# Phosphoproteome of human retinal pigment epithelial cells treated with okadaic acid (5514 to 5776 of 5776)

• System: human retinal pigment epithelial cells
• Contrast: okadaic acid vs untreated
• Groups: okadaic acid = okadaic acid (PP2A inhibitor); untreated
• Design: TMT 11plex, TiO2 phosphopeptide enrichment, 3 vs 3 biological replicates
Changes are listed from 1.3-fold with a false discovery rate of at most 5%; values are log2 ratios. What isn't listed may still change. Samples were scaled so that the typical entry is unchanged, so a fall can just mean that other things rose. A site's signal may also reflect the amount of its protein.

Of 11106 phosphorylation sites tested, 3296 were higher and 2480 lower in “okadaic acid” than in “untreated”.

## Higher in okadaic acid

| symbol | residue | accession | protein | log2 ratio | replicates agreeing | q |
| --- | --- | --- | --- | --- | --- | --- |
| ALDOA | T49 | P04075 | Fructose-bisphosphate aldolase A | +0.5 | 3/3 | 0.004 |
| VIM | T35 | P08670 | Vimentin | +0.5 | 3/3 | 0.04 |
| PPP1R12A | S618 | O14974 | Protein phosphatase 1 regulatory subunit 12A | +0.5 | 3/3 | 0.04 |
| MAP1B | S1835 | P46821 | Microtubule-associated protein 1B | +0.5 | 3/3 | 0.02 |
| CWC22 | S831 | Q9HCG8 | Pre-mRNA-splicing factor CWC22 homolog | +0.5 | 3/3 | 0.009 |
| DMD | S3623 | P11532 | Dystrophin | +0.5 | 3/3 | 0.002 |
| AP1S2 | T146 | P56377 | AP-1 complex subunit sigma-2 | +0.5 | 3/3 | 0.01 |
| TP53BP1 | S366 | Q12888 | TP53-binding protein 1 | +0.5 | 3/3 | 0.002 |
| RRP12 | S66 | Q5JTH9 | RRP12-like protein | +0.5 | 3/3 | 0.01 |
| HELLS | S503 | Q9NRZ9 | Lymphoid-specific helicase | +0.5 | 3/3 | 0.006 |
| RBM5 | S37 | P52756 | RNA-binding protein 5 | +0.5 | 3/3 | 0.002 |
| MKI67 | T2268 | P46013 | Proliferation marker protein Ki-67 | +0.5 | 3/3 | 0.03 |
| DCK | S15 | P27707 | Deoxycytidine kinase | +0.5 | 3/3 | 0.03 |
| OTUD7B | S449 | Q6GQQ9 | OTU domain-containing protein 7B | +0.5 | 3/3 | 0.003 |
| SASH1 | S743 | O94885 | SAM and SH3 domain-containing protein 1 | +0.5 | 3/3 | 0.03 |
| PRPF6 | S143 | O94906 | Pre-mRNA-processing factor 6 | +0.5 | 3/3 | 0.007 |
| EPS8 | S685 | Q12929 | Epidermal growth factor receptor kinase substrate 8 | +0.5 | 3/3 | 0.001 |
| CC2D1B | S524 | Q5T0F9 | Coiled-coil and C2 domain-containing protein 1B | +0.5 | 3/3 | 0.04 |
| CHKB | S42 | Q9Y259 | Choline/ethanolamine kinase | +0.5 | 3/3 | 0.01 |
| KIF13B | S1644 | Q9NQT8 | Kinesin-like protein KIF13B | +0.5 | 3/3 | 0.003 |
| SMC3 | S1067 | Q9UQE7 | Structural maintenance of chromosomes protein 3 | +0.5 | 3/3 | 0.001 |
| SBF2 | S1687 | Q86WG5 | Myotubularin-related protein 13 | +0.5 | 3/3 | 0.03 |
| THOC2 | T1385 | Q8NI27 | THO complex subunit 2 | +0.5 | 3/3 | 0.003 |
| DIAPH3 | S1093 | Q9NSV4 | Protein diaphanous homolog 3 | +0.5 | 3/3 | 0.001 |
| NCAPH | S87 | Q15003 | Condensin complex subunit 2 | +0.5 | 3/3 | 0.001 |
| ASPSCR1 | S502 | Q9BZE9 | Tether containing UBX domain for GLUT4 | +0.5 | 3/3 | 0.003 |
| TUBA1B/TUBA1A/TUBA1C | T73 | P68363 | Tubulin alpha-1B chain | +0.5 | 3/3 | 0.006 |
| CAVIN1 | S167 | Q6NZI2 | Caveolae-associated protein 1 | +0.5 | 3/3 | 0.01 |
| SRRM2 | S510 | Q9UQ35 | Serine/arginine repetitive matrix protein 2 | +0.5 | 3/3 | 0.006 |
| FASN | S207 | P49327 | Fatty acid synthase | +0.5 | 3/3 | 0.002 |
| SART1 | T430 | O43290 | U4/U6.U5 tri-snRNP-associated protein 1 | +0.5 | 3/3 | 0.04 |
| MCRS1 | S108 | Q96EZ8 | Microspherule protein 1 | +0.5 | 3/3 | 0.002 |
| NELFE | S131 | P18615 | Negative elongation factor E | +0.5 | 3/3 | 0.01 |
| ARHGEF2 | S719 | Q92974 | Rho guanine nucleotide exchange factor 2 | +0.5 | 3/3 | 0.003 |
| CHAF1B | T419 | Q13112 | Chromatin assembly factor 1 subunit B | +0.5 | 3/3 | 0.02 |
| NUP153 | T699 | P49790 | Nuclear pore complex protein Nup153 | +0.5 | 3/3 | 0.01 |
| AFF4 | S1055 | Q9UHB7 | AF4/FMR2 family member 4 | +0.5 | 3/3 | 0.003 |
| HCFC1 | S1205 | P51610 | Host cell factor 1 | +0.5 | 3/3 | 0.04 |
| NOP56 | S537 | O00567 | Nucleolar protein 56 | +0.5 | 3/3 | 0.007 |
| SLC2A1 | S473 | P11166 | Solute carrier family 2, facilitated glucose transporter member 1 | +0.5 | 3/3 | 0.02 |
| AFDN | S1721 | P55196 | Afadin | +0.5 | 3/3 | 0.01 |
| IRS1 | S636 | P35568 | Insulin receptor substrate 1 | +0.4 | 3/3 | 0.02 |
| MAP1B | T744 | P46821 | Microtubule-associated protein 1B | +0.4 | 3/3 | 0.006 |
| SMG8 | S742 | Q8ND04 | Nonsense-mediated mRNA decay factor SMG8 | +0.4 | 3/3 | 0.005 |
| THRAP3 | S562 | Q9Y2W1 | Thyroid hormone receptor-associated protein 3 | +0.4 | 3/3 | 0.03 |
| GTF3C5 | S200 | Q9Y5Q8 | General transcription factor 3C polypeptide 5 | +0.4 | 3/3 | 0.02 |
| TANK | S117 | Q92844 | TRAF family member-associated NF-kappa-B activator | +0.4 | 3/3 | 0.009 |
| MKI67 | S859 | P46013 | Proliferation marker protein Ki-67 | +0.4 | 3/3 | 0.01 |
| HLA-A | S359 | P04439 | HLA class I histocompatibility antigen, A alpha chain | +0.4 | 3/3 | 0.0005 |
| PPFIA1 | S708 | Q13136 | Liprin-alpha-1 | +0.4 | 3/3 | 0.04 |
| FASN | T827 and/or S831 | P49327 | Fatty acid synthase | +0.4 | 3/3 | 0.004 |
| SPEN | S725 | Q96T58 | Msx2-interacting protein | +0.4 | 3/3 | 0.009 |
| RPS3 | T242 | P23396 | Small ribosomal subunit protein uS3 | +0.4 | 3/3 | 0.01 |
| SMTN | S729 | P53814 | Smoothelin | +0.4 | 3/3 | 0.008 |
| PPP1R9B | S100 | Q96SB3 | Neurabin-2 | +0.4 | 3/3 | 0.002 |
| MAP7D1 | S70 | Q3KQU3 | MAP7 domain-containing protein 1 | +0.4 | 3/3 | 0.002 |
| PTGES3 | S85 | Q15185 | Prostaglandin E synthase 3 | +0.4 | 3/3 | 0.006 |
| DCP1A | S523 | Q9NPI6 | mRNA-decapping enzyme 1A | +0.4 | 3/3 | 0.001 |
| AKAP11 | S1611 | Q9UKA4 | A-kinase anchor protein 11 | +0.4 | 3/3 | 0.006 |
| CCDC88A | T1801 | Q3V6T2 | Girdin | +0.4 | 3/3 | 0.03 |
| LARP4 | S392 | Q71RC2 | La-related protein 4 | +0.4 | 3/3 | 0.04 |
| CEP97 | S308 | Q8IW35 | Centrosomal protein of 97 kDa | +0.4 | 3/3 | 0.01 |
| MYL12A/MYL12B/MYL9 | T18 | P19105 | Myosin regulatory light chain 12A | +0.4 | 3/3 | 0.009 |
| RIPK1 | S416 | Q13546 | Receptor-interacting serine/threonine-protein kinase 1 | +0.4 | 3/3 | 0.004 |
| DLG5 | S972 | Q8TDM6 | Disks large homolog 5 | +0.4 | 3/3 | 0.03 |
| PPP1R13L | S113 | Q8WUF5 | RelA-associated inhibitor | +0.4 | 3/3 | 0.02 |
| SPAG9 | S268 | O60271 | C-Jun-amino-terminal kinase-interacting protein 4 | +0.4 | 3/3 | 0.002 |
| AKAP13 | T2411 | Q12802 | A-kinase anchor protein 13 | +0.4 | 3/3 | 0.008 |
| EIF4B | T427 | P23588 | Eukaryotic translation initiation factor 4B | +0.4 | 3/3 | 0.004 |
| NAV1 | S954 | Q8NEY1 | Neuron navigator 1 | +0.4 | 3/3 | 0.04 |
| MYO1E | S980 | Q12965 | Unconventional myosin-Ie | +0.4 | 3/3 | 0.003 |
| ITSN1 | S203 | Q15811 | Intersectin-1 | +0.4 | 3/3 | 0.005 |
| MKI67 | T1335 | P46013 | Proliferation marker protein Ki-67 | +0.4 | 3/3 | 0.005 |
| MDC1 | S1775 | Q14676 | Mediator of DNA damage checkpoint protein 1 | +0.4 | 3/3 | 0.01 |
| LMO7 | S1510 | Q8WWI1 | LIM domain only protein 7 | +0.4 | 3/3 | 0.01 |
| AKAP12 | S283 | Q02952 | A-kinase anchor protein 12 | +0.4 | 3/3 | 0.009 |
| ZCCHC17 | S114 | Q9NP64 | Zinc finger CCHC domain-containing protein 17 | +0.4 | 3/3 | 0.03 |
| CARD6 | S854 | Q9BX69 | Caspase recruitment domain-containing protein 6 | +0.4 | 3/3 | 0.009 |
| ANKHD1 | T1653 | Q8IWZ3 | Ankyrin repeat and KH domain-containing protein 1 | +0.4 | 3/3 | 0.003 |
| TBC1D5 | S544 | Q92609 | TBC1 domain family member 5 | +0.4 | 3/3 | 0.002 |
| NUP205 | T1944 | Q92621 | Nuclear pore complex protein Nup205 | +0.4 | 3/3 | 0.04 |
| CCDC6 | S417 | Q16204 | Coiled-coil domain-containing protein 6 | +0.4 | 3/3 | 0.01 |
| STXBP4 | S463 | Q6ZWJ1 | Syntaxin-binding protein 4 | +0.4 | 3/3 | 0.009 |
| MYO9B | S1935 | Q13459 | Unconventional myosin-IXb | +0.4 | 3/3 | 0.002 |
| PALM2AKAP2 | S696 | Q9Y2D5 | PALM2-AKAP2 fusion protein | +0.4 | 3/3 | 0.008 |
| MACF1 | S5808 | Q9UPN3 | Microtubule-actin cross-linking factor 1, isoforms 1/2/3/4/5 | +0.4 | 3/3 | 0.009 |
| ABCC4 | T646 | O15439 | ATP-binding cassette sub-family C member 4 | +0.4 | 3/3 | 0.001 |
| ACAP2 | S384 | Q15057 | Arf-GAP with coiled-coil, ANK repeat and PH domain-containing protein 2 | +0.4 | 3/3 | 0.001 |
| REPS1 | S143 | Q96D71 | RalBP1-associated Eps domain-containing protein 1 | +0.4 | 3/3 | 0.006 |
| SH3BP4 | S246 | Q9P0V3 | SH3 domain-binding protein 4 | +0.4 | 3/3 | 0.002 |
| GRB10 | S104 | Q13322 | Growth factor receptor-bound protein 10 | +0.4 | 3/3 | 0.005 |
| TMPO | S354 | P42166 | Lamina-associated polypeptide 2, isoform alpha | +0.4 | 3/3 | 0.01 |
| DYNC1LI1 | S398 | Q9Y6G9 | Cytoplasmic dynein 1 light intermediate chain 1 | +0.4 | 3/3 | 0.004 |
| GIGYF2 | S26 | Q6Y7W6 | GRB10-interacting GYF protein 2 | +0.4 | 3/3 | 0.0007 |
| EGFR | S1166 | P00533 | Epidermal growth factor receptor | +0.4 | 3/3 | 0.0007 |
| MARK3 | S419 | P27448 | MAP/microtubule affinity-regulating kinase 3 | +0.4 | 3/3 | 0.003 |
| RICTOR | S1388 | Q6R327 | Rapamycin-insensitive companion of mTOR | +0.4 | 3/3 | 0.006 |
| TBC1D5 | S539 | Q92609 | TBC1 domain family member 5 | +0.4 | 3/3 | 0.002 |
| PCM1 | S116 | Q15154 | Pericentriolar material 1 protein | +0.4 | 3/3 | 0.004 |
| MYO18A | S1970 and/or S1974 | Q92614 | Unconventional myosin-XVIIIa | +0.4 | 3/3 | 0.003 |
| DBN1 | S339 | Q16643 | Drebrin | +0.4 | 3/3 | 0.003 |
| RIC1 | T996 | Q4ADV7 | Guanine nucleotide exchange factor subunit RIC1 | +0.4 | 3/3 | 0.01 |
| FLNA | S11 | P21333 | Filamin-A | +0.4 | 3/3 | 0.008 |
| ARHGEF12 | S337 | Q9NZN5 | Rho guanine nucleotide exchange factor 12 | +0.4 | 3/3 | 0.01 |
| C19orf47 | S124 | Q8N9M1 | Uncharacterized protein C19orf47 | +0.4 | 3/3 | 0.002 |
| CBARP | S341 | Q8N350 | Voltage-dependent calcium channel beta subunit-associated regulatory protein | +0.4 | 3/3 | 0.04 |
| KANSL2 | S147 and/or S149 | Q9H9L4 | KAT8 regulatory NSL complex subunit 2 | +0.4 | 3/3 | 0.02 |
| SON | S154 | P18583 | Protein SON | +0.4 | 3/3 | 0.006 |
| ZDHHC5 | S432 | Q9C0B5 | Palmitoyltransferase ZDHHC5 | +0.4 | 3/3 | 0.01 |
| SERF2 | S21 | P84101 | Small EDRK-rich factor 2 | +0.4 | 3/3 | 0.02 |
| TUBA1B/TUBA1A/TUBA3D/… | S48 | P68363 | Tubulin alpha-1B chain | +0.4 | 3/3 | 0.04 |
| COASY | S507 | Q13057 | Bifunctional coenzyme A synthase | +0.4 | 3/3 | 0.03 |
| COPA | S179 | P53621 | Coatomer subunit alpha | +0.4 | 3/3 | 0.01 |
| CDC73 | S212 | Q6P1J9 | Parafibromin | +0.4 | 3/3 | 0.04 |
| LMNA | S636 | P02545 | Prelamin-A/C | +0.4 | 3/3 | 0.002 |
| DLGAP5 | S618 | Q15398 | Disks large-associated protein 5 | +0.4 | 3/3 | 0.01 |
| NAV1 | S1000 | Q8NEY1 | Neuron navigator 1 | +0.4 | 3/3 | 0.002 |
| TUBB/TUBB4B/TUBB4A/… | S339 | P07437 | Tubulin beta chain | +0.4 | 3/3 | 0.02 |
| LRRC41 | S276 | Q15345 | Leucine-rich repeat-containing protein 41 | +0.4 | 3/3 | 0.0009 |
| DOCK7 | S439 | Q96N67 | Dedicator of cytokinesis protein 7 | +0.4 | 3/3 | 0.008 |
| BASP1 | T196 | P80723 | Brain acid soluble protein 1 | +0.4 | 3/3 | 0.002 |
| NHSL3 | S96 | Q9P206 | NHS-like protein 3 | +0.4 | 3/3 | 0.007 |
| VAPB | S158 | O95292 | Vesicle-associated membrane protein-associated protein B/C | +0.4 | 3/3 | 0.01 |
| ARID1A | S1184 | O14497 | AT-rich interactive domain-containing protein 1A | +0.4 | 3/3 | 0.009 |
| TACC1 | S276 | O75410 | Transforming acidic coiled-coil-containing protein 1 | +0.4 | 3/3 | 0.001 |
| MARCKS | T150 | P29966 | Myristoylated alanine-rich C-kinase substrate | +0.4 | 3/3 | 0.002 |
| TASOR | S344 | Q9UK61 | Protein TASOR | +0.4 | 3/3 | 0.009 |
| STRN | S264 | O43815 | Striatin | +0.4 | 3/3 | 0.01 |
| DCK | S11 | P27707 | Deoxycytidine kinase | +0.4 | 3/3 | 0.03 |
| ANK3 | S896 | Q12955 | Ankyrin-3 | +0.4 | 3/3 | 0.02 |
| PLEKHA6 | S448 | Q9Y2H5 | Pleckstrin homology domain-containing family A member 6 | +0.4 | 3/3 | 0.01 |
| MKI67 | S793 | P46013 | Proliferation marker protein Ki-67 | +0.4 | 3/3 | 0.03 |
| ATG16L1 | S269 | Q676U5 | Autophagy-related protein 16-1 | +0.4 | 3/3 | 0.05 |
| MARCHF7 | S300 | Q9H992 | E3 ubiquitin-protein ligase MARCHF7 | +0.4 | 3/3 | 0.01 |
| CCDC15 | S709 | Q0P6D6 | Coiled-coil domain-containing protein 15 | +0.4 | 3/3 | 0.02 |
| RPS6KA3 | S415 | P51812 | Ribosomal protein S6 kinase alpha-3 | +0.4 | 3/3 | 0.03 |
| PHLDB1 | S501 | Q86UU1 | Pleckstrin homology-like domain family B member 1 | +0.4 | 3/3 | 0.01 |
| KIAA0930 | S362 | Q6ICG6 | Uncharacterized protein KIAA0930 | +0.4 | 3/3 | 0.006 |
| CPSF7 | S60 | Q8N684 | Cleavage and polyadenylation specificity factor subunit 7 | +0.4 | 3/3 | 0.01 |
| RIOK3 | S8 | O14730 | Serine/threonine-protein kinase RIO3 | +0.4 | 3/3 | 0.04 |
| IFIT5 | S195 | Q13325 | Interferon-induced protein with tetratricopeptide repeats 5 | +0.4 | 3/3 | 0.009 |
| MYO9B | T1346 | Q13459 | Unconventional myosin-IXb | +0.4 | 3/3 | 0.009 |
| MEF2D | S121 | Q14814 | Myocyte-specific enhancer factor 2D | +0.4 | 3/3 | 0.003 |
| GIGYF2 | S1284 | Q6Y7W6 | GRB10-interacting GYF protein 2 | +0.4 | 3/3 | 0.01 |
| BRAT1 | T745 | Q6PJG6 | Integrator complex assembly factor BRAT1 | +0.4 | 3/3 | 0.03 |
| TCOF1 | S171 | Q13428 | Treacle protein | +0.4 | 3/3 | 0.002 |
| ARHGAP5 | S1195 | Q13017 | Rho GTPase-activating protein 5 | +0.4 | 3/3 | 0.002 |
| SLC12A4 | S51 | Q9UP95 | Solute carrier family 12 member 4 | +0.4 | 3/3 | 0.006 |
| AMOTL1 | S924 | Q8IY63 | Angiomotin-like protein 1 | +0.4 | 3/3 | 0.01 |
| EPN2 | S5 | O95208 | Epsin-2 | +0.4 | 3/3 | 0.01 |
| IRAK1 | S588 | P51617 | Interleukin-1 receptor-associated kinase 1 | +0.4 | 3/3 | 0.02 |
| FRYL | S2272 | O94915 | Protein furry homolog-like | +0.4 | 3/3 | 0.007 |
| RIC8A | S502 | Q9NPQ8 | Chaperone Ric-8A | +0.4 | 3/3 | 0.003 |
| RPL28 | S92 | P46779 | Large ribosomal subunit protein eL28 | +0.4 | 3/3 | 0.02 |
| RANBP2 | S1456 | P49792 | E3 SUMO-protein ligase RanBP2 | +0.4 | 3/3 | 0.003 |
| NHERF2 | S183 | Q15599 | Na(+)/H(+) exchange regulatory cofactor NHE-RF2 | +0.4 | 3/3 | 0.02 |
| AFDN | S1172 | P55196 | Afadin | +0.4 | 3/3 | 0.006 |
| IRF2BP1 | S125 | Q8IU81 | Interferon regulatory factor 2-binding protein 1 | +0.4 | 3/3 | 0.005 |
| WFS1 | S32 | O76024 | Wolframin | +0.4 | 3/3 | 0.01 |
| DNAAF2 | S759 | Q9NVR5 | Protein kintoun | +0.4 | 3/3 | 0.03 |
| MFF | S157 | Q9GZY8 | Mitochondrial fission factor | +0.4 | 3/3 | 0.002 |
| PIN4 | S19 | Q9Y237 | Peptidyl-prolyl cis-trans isomerase NIMA-interacting 4 | +0.4 | 3/3 | 0.02 |
| HDAC7 | S109 | Q8WUI4 | Histone deacetylase 7 | +0.4 | 3/3 | 0.02 |
| RBM15B | S267 | Q8NDT2 | Putative RNA-binding protein 15B | +0.4 | 3/3 | 0.001 |
| MTCL1 | S1387 | Q9Y4B5 | Microtubule cross-linking factor 1 | +0.4 | 3/3 | 0.002 |
| CEP170 | T632 | Q5SW79 | Centrosomal protein of 170 kDa | +0.4 | 3/3 | 0.001 |
| SMARCAD1 | S152 | Q9H4L7 | SWI/SNF-related matrix-associated actin-dependent regulator of chromatin subfamily A containing DEAD/H box 1 | +0.4 | 3/3 | 0.01 |
| TMEM115 | S306 | Q12893 | Transmembrane protein 115 | +0.4 | 3/3 | 0.01 |
| AKAP1 | S107 | Q92667 | A-kinase anchor protein 1, mitochondrial | +0.4 | 3/3 | 0.02 |
| WIPF1 | S340 | O43516 | WAS/WASL-interacting protein family member 1 | +0.4 | 3/3 | 0.02 |
| MLLT3 | S288 | P42568 | Protein AF-9 | +0.4 | 3/3 | 0.03 |
| MARK3 | S410 | P27448 | MAP/microtubule affinity-regulating kinase 3 | +0.4 | 3/3 | 0.02 |
| ZCCHC9 | S28 | Q8N567 | Zinc finger CCHC domain-containing protein 9 | +0.4 | 3/3 | 0.02 |
| PRKCD | S304 | Q05655 | Protein kinase C delta type | +0.4 | 3/3 | 0.008 |
| ZNF830 | S225 | Q96NB3 | Zinc finger protein 830 | +0.4 | 3/3 | 0.01 |
| SFT2D1 | S9 | Q8WV19 | Vesicle transport protein SFT2A | +0.4 | 3/3 | 0.01 |
| IER3 | S31 | P46695 | Radiation-inducible immediate-early gene IEX-1 | +0.4 | 3/3 | 0.02 |
| ABRAXAS2 | S274 | Q15018 | BRISC complex subunit Abraxas 2 | +0.4 | 3/3 | 0.009 |
| TMPO | S168 | P42166 | Lamina-associated polypeptide 2, isoform alpha | +0.4 | 3/3 | 0.02 |
| WDR47 | S304 | O94967 | WD repeat-containing protein 47 | +0.4 | 3/3 | 0.005 |
| ARHGEF40 | T371 | Q8TER5 | Rho guanine nucleotide exchange factor 40 | +0.4 | 3/3 | 0.01 |
| RASAL2 | S803 | Q9UJF2 | Ras GTPase-activating protein nGAP | +0.4 | 3/3 | 0.02 |
| ANXA2/ANXA2P2 | S26 | P07355 | Annexin A2 | +0.4 | 3/3 | 0.001 |
| FKBP8 | S358 | Q14318 | Peptidyl-prolyl cis-trans isomerase FKBP8 | +0.4 | 3/3 | 0.003 |
| SNX2/SNX1 | S365 | O60749 | Sorting nexin-2 | +0.4 | 3/3 | 0.02 |
| SH3PXD2A | S724 | Q5TCZ1 | SH3 and PX domain-containing protein 2A | +0.4 | 3/3 | 0.01 |
| ZNF280C | S80 | Q8ND82 | Zinc finger protein 280C | +0.4 | 3/3 | 0.009 |
| FARSA | S301 | Q9Y285 | Phenylalanine--tRNA ligase alpha subunit | +0.4 | 3/3 | 0.01 |
| DNMBP | S316 | Q6XZF7 | Dynamin-binding protein | +0.4 | 3/3 | 0.02 |
| MTFR1 | S119 | Q15390 | Mitochondrial fission regulator 1 | +0.4 | 3/3 | 0.03 |
| TGFB1I1 | S137 | O43294 | Transforming growth factor beta-1-induced transcript 1 protein | +0.4 | 3/3 | 0.003 |
| ZMYM2 | S305 | Q9UBW7 | Zinc finger MYM-type protein 2 | +0.4 | 3/3 | 0.007 |
| PRRC2C | S1544 | Q9Y520 | Protein PRRC2C | +0.4 | 3/3 | 0.02 |
| SPECC1L | T865 | Q69YQ0 | Cytospin-A | +0.4 | 3/3 | 0.01 |
| OSBPL11 | S286 | Q9BXB4 | Oxysterol-binding protein-related protein 11 | +0.4 | 3/3 | 0.01 |
| STK4 | S410 | Q13043 | Serine/threonine-protein kinase 4 | +0.4 | 3/3 | 0.01 |
| MKI67 | T1261 | P46013 | Proliferation marker protein Ki-67 | +0.4 | 3/3 | 0.03 |
| ZNF618 | S216 | Q5T7W0 | Zinc finger protein 618 | +0.4 | 3/3 | 0.05 |
| NCOR2 | S1251 | Q9Y618 | Nuclear receptor corepressor 2 | +0.4 | 3/3 | 0.01 |
| BAG3 | S289 | O95817 | BAG family molecular chaperone regulator 3 | +0.4 | 3/3 | 0.002 |
| EIF4B | S424 | P23588 | Eukaryotic translation initiation factor 4B | +0.4 | 3/3 | 0.0008 |
| RPGR | S961 | Q92834 | X-linked retinitis pigmentosa GTPase regulator | +0.4 | 3/3 | 0.04 |
| WDR62 | S1144 | O43379 | WD repeat-containing protein 62 | +0.4 | 3/3 | 0.005 |
| KIAA1671 | T1231 | Q9BY89 | Uncharacterized protein KIAA1671 | +0.4 | 3/3 | 0.02 |
| CTTNBP2NL | S549 | Q9P2B4 | CTTNBP2 N-terminal-like protein | +0.4 | 3/3 | 0.01 |
| WDHD1 | S383 | O75717 | WD repeat and HMG-box DNA-binding protein 1 | +0.4 | 3/3 | 0.02 |
| MELK | S356 | Q14680 | Maternal embryonic leucine zipper kinase | +0.4 | 3/3 | 0.004 |
| BICD1 | S570 | Q96G01 | Protein bicaudal D homolog 1 | +0.4 | 3/3 | 0.02 |
| LIN54 | S264 | Q6MZP7 | Protein lin-54 homolog | +0.4 | 3/3 | 0.02 |
| RANBP2 | T1393 | P49792 | E3 SUMO-protein ligase RanBP2 | +0.4 | 3/3 | 0.01 |
| SEPTIN9 | S327 | Q9UHD8 | Septin-9 | +0.4 | 3/3 | 0.009 |
| AHNAK | S216 | Q09666 | Neuroblast differentiation-associated protein AHNAK | +0.4 | 3/3 | 0.003 |
| RBBP6 | S873 | Q7Z6E9 | E3 ubiquitin-protein ligase RBBP6 | +0.4 | 3/3 | 0.02 |
| MICAL3 | S1221 | Q7RTP6 | [F-actin]-monooxygenase MICAL3 | +0.4 | 3/3 | 0.009 |
| QSER1 | S615 | Q2KHR3 | Glutamine and serine-rich protein 1 | +0.4 | 3/3 | 0.02 |
| COPS7A | S267 | Q9UBW8 | COP9 signalosome complex subunit 7a | +0.4 | 3/3 | 0.002 |
| C1orf174 | S28 | Q8IYL3 | UPF0688 protein C1orf174 | +0.4 | 3/3 | 0.006 |
| PRKCI | T412 | P41743 | Protein kinase C iota type | +0.4 | 3/3 | 0.01 |
| DLGAP5 | S806 | Q15398 | Disks large-associated protein 5 | +0.4 | 3/3 | 0.02 |
| KDM2A | S692 | Q9Y2K7 | Lysine-specific demethylase 2A | +0.4 | 3/3 | 0.003 |
| MLPH | S484 | Q9BV36 | Melanophilin | +0.4 | 3/3 | 0.009 |
| WASHC2A | S1087 and/or S1091 | Q641Q2 | WASH complex subunit 2A | +0.4 | 3/3 | 0.03 |
| LRP1 | S4520 | Q07954 | Prolow-density lipoprotein receptor-related protein 1 | +0.4 | 3/3 | 0.01 |
| INTS6 | S804 | Q9UL03 | Integrator complex subunit 6 | +0.4 | 3/3 | 0.005 |
| PALM2AKAP2 | S377 | Q9Y2D5 | PALM2-AKAP2 fusion protein | +0.4 | 3/3 | 0.03 |
| HIVEP2 | S71 | P31629 | Transcription factor HIVEP2 | +0.4 | 3/3 | 0.03 |
| EHBP1 | S1058 | Q8NDI1 | EH domain-binding protein 1 | +0.4 | 3/3 | 0.02 |
| YEATS2 | S575 | Q9ULM3 | YEATS domain-containing protein 2 | +0.4 | 3/3 | 0.005 |
| ERO1A | S143 | Q96HE7 | ERO1-like protein alpha | +0.4 | 3/3 | 0.01 |
| LMNA | S632 | P02545 | Prelamin-A/C | +0.4 | 3/3 | 0.03 |
| ROCK1 | S1102 | Q13464 | Rho-associated protein kinase 1 | +0.4 | 3/3 | 0.03 |
| SMG8 | S469 | Q8ND04 | Nonsense-mediated mRNA decay factor SMG8 | +0.4 | 3/3 | 0.03 |
| RALGAPA1 | S721 | Q6GYQ0 | Ral GTPase-activating protein subunit alpha-1 | +0.4 | 3/3 | 0.005 |
| SEPTIN9 | T42 | Q9UHD8 | Septin-9 | +0.4 | 3/3 | 0.03 |
| TNS2 | S931 | Q63HR2 | Tensin-2 | +0.4 | 3/3 | 0.009 |
| ARHGAP11A | S318 and/or T323 | Q6P4F7 | Rho GTPase-activating protein 11A | +0.4 | 3/3 | 0.04 |
| GFPT2 | S244 | O94808 | Glutamine--fructose-6-phosphate aminotransferase [isomerizing] 2 | +0.4 | 3/3 | 0.007 |
| MACF1 | T5327 | Q9UPN3 | Microtubule-actin cross-linking factor 1, isoforms 1/2/3/4/5 | +0.4 | 3/3 | 0.008 |
| SMARCD2 | T217 | Q92925 | SWI/SNF-related matrix-associated actin-dependent regulator of chromatin subfamily D member 2 | +0.4 | 3/3 | 0.005 |
| MRGBP | S195 | Q9NV56 | MRG/MORF4L-binding protein | +0.4 | 3/3 | 0.04 |
| OSBPL8 | S314 | Q9BZF1 | Oxysterol-binding protein-related protein 8 | +0.4 | 3/3 | 0.007 |
| TMPO | T160 | P42166 | Lamina-associated polypeptide 2, isoform alpha | +0.4 | 3/3 | 0.02 |
| UBAP1 | S146 | Q9NZ09 | Ubiquitin-associated protein 1 | +0.4 | 3/3 | 0.05 |
| RPL11 | T47 | P62913 | Large ribosomal subunit protein uL5 | +0.4 | 3/3 | 0.02 |
| RASSF8 | S387 | Q8NHQ8 | Ras association domain-containing protein 8 | +0.4 | 3/3 | 0.04 |
| GIGYF2 | S139 | Q6Y7W6 | GRB10-interacting GYF protein 2 | +0.4 | 3/3 | 0.04 |
| AHNAK | S5841 | Q09666 | Neuroblast differentiation-associated protein AHNAK | +0.4 | 3/3 | 0.005 |
| HTT | S1874 | P42858 | Huntingtin | +0.4 | 3/3 | 0.005 |
| TPR | S379 | P12270 | Nucleoprotein TPR | +0.4 | 3/3 | 0.01 |
| KPNA2 | T61 | P52292 | Importin subunit alpha-1 | +0.4 | 3/3 | 0.003 |
| AMOTL2 | S762 | Q9Y2J4 | Angiomotin-like protein 2 | +0.4 | 3/3 | 0.01 |
| CRYBG3 | S1934 | Q68DQ2 | Very large A-kinase anchor protein | +0.4 | 3/3 | 0.001 |
| RIPOR1 | S171 | Q6ZS17 | Rho family-interacting cell polarization regulator 1 | +0.4 | 3/3 | 0.03 |
| CTNND1 | T916 and/or S920 | O60716 | Catenin delta-1 | +0.4 | 3/3 | 0.05 |
| SNAPC4 | S1224 | Q5SXM2 | snRNA-activating protein complex subunit 4 | +0.4 | 3/3 | 0.02 |
| OSBP | S240 | P22059 | Oxysterol-binding protein 1 | +0.4 | 3/3 | 0.02 |
| DOCK7 | S432 | Q96N67 | Dedicator of cytokinesis protein 7 | +0.4 | 3/3 | 0.03 |
| CAP2 | S309 | P40123 | Adenylyl cyclase-associated protein 2 | +0.4 | 3/3 | 0.008 |
| WAPL | S156 | Q7Z5K2 | Wings apart-like protein homolog | +0.4 | 3/3 | 0.01 |
| AKAP12 | T1760 | Q02952 | A-kinase anchor protein 12 | +0.4 | 3/3 | 0.006 |
| HADH | S13 | Q16836 | Hydroxyacyl-coenzyme A dehydrogenase, mitochondrial | +0.4 | 3/3 | 0.03 |
| ARFGAP3 | S331 | Q9NP61 | ADP-ribosylation factor GTPase-activating protein 3 | +0.4 | 3/3 | 0.02 |
| NAV1 | S648 | Q8NEY1 | Neuron navigator 1 | +0.4 | 3/3 | 0.05 |